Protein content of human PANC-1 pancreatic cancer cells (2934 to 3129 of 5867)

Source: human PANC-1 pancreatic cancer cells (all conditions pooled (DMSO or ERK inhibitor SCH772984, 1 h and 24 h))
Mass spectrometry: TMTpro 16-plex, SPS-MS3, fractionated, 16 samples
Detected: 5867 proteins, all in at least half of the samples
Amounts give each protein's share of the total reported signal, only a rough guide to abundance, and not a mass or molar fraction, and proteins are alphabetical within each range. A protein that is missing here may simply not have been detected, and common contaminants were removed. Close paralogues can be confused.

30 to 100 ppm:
gene_name	protein
AARS2	Alanine--tRNA ligase, mitochondrial
ACADS	Short-chain specific acyl-CoA dehydrogenase, mitochondrial
ACTR1B	Beta-centractin
AFAP1	Actin filament-associated protein 1
AFF4	AF4/FMR2 family member 4
AK6	Adenylate kinase isoenzyme 6
ALAS1	5-aminolevulinate synthase, non-specific, mitochondrial
ALS2	Alsin
AMPD2	AMP deaminase 2
APOL2	Apolipoprotein L2
APOO	MICOS complex subunit MIC26
ARID4B	AT-rich interactive domain-containing protein 4B
ASAP1	Arf-GAP with SH3 domain, ANK repeat and PH domain-containing protein 1
ATF7	Cyclic AMP-dependent transcription factor ATF-7
ATP6AP1	V-type proton ATPase subunit S1
AVL9	Late secretory pathway protein AVL9 homolog
BCKDHA	2-oxoisovalerate dehydrogenase subunit alpha, mitochondrial
BOD1L1	Biorientation of chromosomes in cell division protein 1-like 1
BPHL	Serine hydrolase BPHL
BSDC1	BSD domain-containing protein 1
C8orf82	UPF0598 protein C8orf82
CA13	Carbonic anhydrase 13
CASK	Peripheral plasma membrane protein CASK
CCDC51	Mitochondrial potassium channel
CCNT1	Cyclin-T1
CCP110	Centriolar coiled-coil protein of 110 kDa
CDKAL1	Threonylcarbamoyladenosine tRNA methylthiotransferase
CERT1	Ceramide transfer protein
CFAP298	Cilia- and flagella-associated protein 298
CGAS	Cyclic GMP-AMP synthase
CHTOP	Chromatin target of PRMT1 protein
CHUK	Inhibitor of nuclear factor kappa-B kinase subunit alpha
CISD1	CDGSH iron-sulfur domain-containing protein 1
COL5A2	Collagen alpha-2(V) chain
COMMD10	COMM domain-containing protein 10
COX6C	Cytochrome c oxidase subunit 6C
COX7C	Cytochrome c oxidase subunit 7C, mitochondrial
CPSF4	Cleavage and polyadenylation specificity factor subunit 4
CTBP2	C-terminal-binding protein 2
CWC15	Spliceosome-associated protein CWC15 homolog
DCAF1	DDB1- and CUL4-associated factor 1
DCTN3	Dynactin subunit 3
DCXR	L-xylulose reductase
DHPS	Deoxyhypusine synthase
DHX57	Putative ATP-dependent RNA helicase DHX57
DIAPH3	Protein diaphanous homolog 3
DLGAP4	Disks large-associated protein 4
DNAAF10	Dynein axonemal assembly factor 10
DUSP12	Dual specificity protein phosphatase 12
DYNLT1	Dynein light chain Tctex-type 1
DYRK1B	Dual specificity tyrosine-phosphorylation-regulated kinase 1B
EIF4ENIF1	Eukaryotic translation initiation factor 4E transporter
EIPR1	EARP and GARP complex-interacting protein 1
EMC8	ER membrane protein complex subunit 8
EML1	Echinoderm microtubule-associated protein-like 1
ERAL1	GTPase Era, mitochondrial
FAR1	Fatty acyl-CoA reductase 1
FOXK1	Forkhead box protein K1
GATAD2A	Transcriptional repressor p66-alpha
GCFC2	Intron Large complex component GCFC2
GNB2	Guanine nucleotide-binding protein G(I)/G(S)/G(T) subunit beta-2
GNB4	Guanine nucleotide-binding protein subunit beta-4
GOLGA5	Golgin subfamily A member 5
GRK2	Beta-adrenergic receptor kinase 1
GTF3C5	General transcription factor 3C polypeptide 5
H6PD	GDH/6PGL endoplasmic bifunctional protein
HEBP1	Heme-binding protein 1
HGH1	Protein HGH1 homolog
HOOK3	Protein Hook homolog 3
HSF1	Heat shock factor protein 1
IMP4	U3 small nucleolar ribonucleoprotein protein IMP4
ISG20L2	Interferon-stimulated 20 kDa exonuclease-like 2
ISY1	Pre-mRNA-splicing factor ISY1 homolog
ITGB6	Integrin beta-6
KCTD14	BTB/POZ domain-containing protein KCTD14
KDM2A	Lysine-specific demethylase 2A
KIAA0319L	Dyslexia-associated protein KIAA0319-like protein
KIN	DNA/RNA-binding protein KIN17
LENG8	Leukocyte receptor cluster member 8
LIMD1	LIM domain-containing protein 1
LRCH3	DISP complex protein LRCH3
LRSAM1	E3 ubiquitin-protein ligase LRSAM1
LSM2	U6 snRNA-associated Sm-like protein LSm2
MAN2B1	Lysosomal alpha-mannosidase
MAPK14	Mitogen-activated protein kinase 14
MAPK8	Mitogen-activated protein kinase 8
MEA1	Male-enhanced antigen 1
MED12	Mediator of RNA polymerase II transcription subunit 12
MED17	Mediator of RNA polymerase II transcription subunit 17
MIB1	E3 ubiquitin-protein ligase MIB1
MIOS	GATOR2 complex protein MIOS
MRPL20	Large ribosomal subunit protein bL20m
MRPL45	Large ribosomal subunit protein mL45
MRPL49	Large ribosomal subunit protein mL49
NDE1	Nuclear distribution protein nudE homolog 1
NDUFAF4	NADH dehydrogenase [ubiquinone] 1 alpha subcomplex assembly factor 4
NDUFAF7	Protein arginine methyltransferase NDUFAF7, mitochondrial
NEMF	Ribosome quality control complex subunit NEMF
NF1	Neurofibromin
NFAT5	Nuclear factor of activated T-cells 5
NFKB1	Nuclear factor NF-kappa-B p105 subunit
NFS1	Cysteine desulfurase
NGRN	Neugrin
NOB1	RNA-binding protein NOB1
NUDT15	Nucleotide triphosphate diphosphatase NUDT15
NUDT19	Acyl-coenzyme A diphosphatase NUDT19
NUDT2	Bis(5'-nucleosyl)-tetraphosphatase [asymmetrical]
NUDT9	ADP-ribose pyrophosphatase, mitochondrial
OS9	Protein OS-9
OTUD6B	Deubiquitinase OTUD6B
PAIP1	Polyadenylate-binding protein-interacting protein 1
PARD3	Partitioning defective 3 homolog
PCBD1	Pterin-4-alpha-carbinolamine dehydratase
PCID2	PCI domain-containing protein 2
PDCD2	Programmed cell death protein 2
PDCD2L	Programmed cell death protein 2-like
PDE12	2',5'-phosphodiesterase 12
PHKB	Phosphorylase b kinase regulatory subunit beta
PIGS	GPI-anchor transamidase component PIGS
POLA2	DNA polymerase alpha subunit B
POLD1	DNA polymerase delta catalytic subunit
POLE3	DNA polymerase epsilon subunit 3
POLR2H	DNA-directed RNA polymerases I, II, and III subunit RPABC3
POLR2J/POLR2J3/POLR2J2	DNA-directed RNA polymerase II subunit RPB11-a
PPIC	Peptidyl-prolyl cis-trans isomerase C
PPM1A	Protein phosphatase 1A
PPP4C	Serine/threonine-protein phosphatase 4 catalytic subunit
PRKRA	Interferon-inducible double-stranded RNA-dependent protein kinase activator A
PRNP	Major prion protein
PRORP	Mitochondrial ribonuclease P catalytic subunit
PSMF1	Proteasome inhibitor PI31 subunit
PTCD1	Pentatricopeptide repeat-containing protein 1, mitochondrial
PURB	Transcriptional regulator protein Pur-beta
PUS10	tRNA pseudouridine synthase Pus10
PYGO2	Pygopus homolog 2
QRICH1	Transcriptional regulator QRICH1
QSER1	Glutamine and serine-rich protein 1
RAB5A	Ras-related protein Rab-5A
RAB5B	Ras-related protein Rab-5B
RABEPK	Rab9 effector protein with kelch motifs
RGPD5/RGPD8	RANBP2-like and GRIP domain-containing protein 5/6
RHOT2	Mitochondrial Rho GTPase 2
RNASEH2B	Ribonuclease H2 subunit B
RNGTT	mRNA-capping enzyme
RPAP1	RNA polymerase II-associated protein 1
RTN4IP1	NAD(P)H oxidoreductase RTN4IP1, mitochondrial
SCO2	Protein SCO2 homolog, mitochondrial
SDC4	Syndecan-4
SEC61B	Protein transport protein Sec61 subunit beta
SEPTIN8	Septin-8
SETX	Probable helicase senataxin
SHARPIN	Sharpin
SIRT2	NAD-dependent protein deacetylase sirtuin-2
SLC16A1	Monocarboxylate transporter 1
SLC25A22	Mitochondrial glutamate carrier 1
SLC4A1AP	Kanadaptin
SMAD5	Mothers against decapentaplegic homolog 5
SMAP2	Stromal membrane-associated protein 2
SMG8	Nonsense-mediated mRNA decay factor SMG8
SNX27	Sorting nexin-27
SOWAHC	Ankyrin repeat domain-containing protein SOWAHC
SPAG1	Sperm-associated antigen 1
SPATS2	Spermatogenesis-associated serine-rich protein 2
SRCAP	Helicase SRCAP
SS18	Protein SSXT
SUN2	SUN domain-containing protein 2
TAB1	TGF-beta-activated kinase 1 and MAP3K7-binding protein 1
TEX10	Testis-expressed protein 10
THUMPD3	tRNA (guanine(6)-N(2))-methyltransferase THUMP3
TLE3	Transducin-like enhancer protein 3
TMCO1	Calcium load-activated calcium channel
TMEM106B	Transmembrane protein 106B
TMEM87A	Transmembrane protein 87A
TNFRSF12A	Tumor necrosis factor receptor superfamily member 12A
TNRC6B	Trinucleotide repeat-containing gene 6B protein
TRAM1	Translocating chain-associated membrane protein 1
TRAPPC1	Trafficking protein particle complex subunit 1
TRIM56	E3 ubiquitin-protein ligase TRIM56
TRIP4	Activating signal cointegrator 1
TRMT11	tRNA (guanine(10)-N(2))-methyltransferase TRMT11
TRMT61A	tRNA (adenine(58)-N(1))-methyltransferase catalytic subunit TRMT61A
USP11	Ubiquitin carboxyl-terminal hydrolase 11
USP28	Ubiquitin carboxyl-terminal hydrolase 28
VMA21	Vacuolar ATPase assembly integral membrane protein VMA21
VPS11	Vacuolar protein sorting-associated protein 11 homolog
VPS36	Vacuolar protein-sorting-associated protein 36
VRK2	Serine/threonine-protein kinase VRK2
VWA1	von Willebrand factor A domain-containing protein 1
WDR20	WD repeat-containing protein 20
WDR62	WD repeat-containing protein 62
YIPF3	Protein YIPF3
ZFYVE1	Zinc finger FYVE domain-containing protein 1
ZMYM3	Zinc finger MYM-type protein 3
ZMYM4	Zinc finger MYM-type protein 4
ZNF148	Zinc finger protein 148
ZNF280C	Zinc finger protein 280C